## Staphylococcus aureus Probable acetyl-CoA acyltransferase (SAOUHSC_00195)

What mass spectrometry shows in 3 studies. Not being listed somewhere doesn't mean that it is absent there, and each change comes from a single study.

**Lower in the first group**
  Staphylococcus aureus NCTC 8325 cells grown in B medium; sorafenib-resistant isolate (3rd) vs wild type: 1.6x (n=4)
  Staphylococcus aureus USA300 JE2 strains grown in Mueller-Hinton broth; monensin-resistant mutant 1 vs susceptible parent strain: 3.2x (n=2)
  Staphylococcus aureus USA300 JE2 strains grown in Mueller-Hinton broth; monensin-resistant mutant 2 vs susceptible parent strain: 3.8x (n=2)
  Staphylococcus aureus USA300 JE2 strains grown in Mueller-Hinton broth; monensin-resistant mutant 3 vs susceptible parent strain: 3.5x (n=2)
  Staphylococcus aureus USA300 JE2 strains grown in Mueller-Hinton broth; monensin-resistant mutant 4 vs susceptible parent strain: 3.2x (n=2)

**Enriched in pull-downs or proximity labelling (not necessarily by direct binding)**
  streptavidin pull-downs of desthiobiotin-clicked proteins from Staphylococcus aureus NCTC 8325 cells; HPOXyne probe pull-down vs DMSO control pull-down: 2.6x (n=3)
  streptavidin pull-downs of desthiobiotin-clicked proteins from Staphylococcus aureus NCTC 8325 cells; MpPPyneOX probe pull-down vs DMSO control pull-down: 7.9x (n=3)
  streptavidin pull-downs of desthiobiotin-clicked proteins from Staphylococcus aureus NCTC 8325 cells; iBynePOX probe pull-down vs DMSO control pull-down: 3.3x (n=3)